# WARS1 Solute carrier family 25 member 47, Macaca mulatta

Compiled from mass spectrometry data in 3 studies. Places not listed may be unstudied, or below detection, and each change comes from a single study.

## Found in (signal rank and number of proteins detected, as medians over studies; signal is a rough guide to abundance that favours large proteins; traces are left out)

pancreas  no. 730 of 5300 (1 study)
hippocampus  no. 770 of 5800 (1 study)
seminal plasma  no. 420 of 1600 (1 study)
dorsolateral prefrontal cortex  no. 390 of 1100 (1 study)
skin of back  no. 980 of 5300 (1 study)
kidney  no. 1100 of 5900 (1 study)
supramarginal gyrus  no. 1100 of 6200 (1 study)
hypothalamus  no. 1100 of 6100 (1 study)
adrenal gland  no. 1200 of 7100 (1 study)
pituitary gland  no. 1400 of 7200 (1 study)
entorhinal cortex  no. 590 of 1300 (1 study)
primary visual cortex  no. 610 of 1200 (1 study)
frontal pole  no. 1400 of 6000 (1 study)
superior temporal gyrus  no. 1500 of 6000 (1 study)
aortic arch  no. 1400 of 4800 (1 study)
carotid artery  no. 1500 of 4500 (1 study)
femoral vein  no. 1400 of 3300 (1 study)
femoral artery  no. 1500 of 3500 (1 study)
heart  no. 1600 of 3300 (1 study)
liver  no. 2000 of 4900 (1 study)
skeletal muscle  no. 1300 of 2000 (1 study)
facial skin  no. 1900 of 3400 (1 study)